# Oryza sativa Os02g0790500, Os02g0790500 protein

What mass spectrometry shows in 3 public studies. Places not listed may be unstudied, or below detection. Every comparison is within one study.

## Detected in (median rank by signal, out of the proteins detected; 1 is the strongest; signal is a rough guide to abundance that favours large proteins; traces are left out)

- shoot (Oryza sativa with Rhizoctonia solani) — no. 2800 of 4300 (1 study)
- seedling — no. 2800 of 4200 (1 study)
- leaf — no. 3500 of 6200 (1 study)
- shoot — no. 3000 of 4300 (1 study)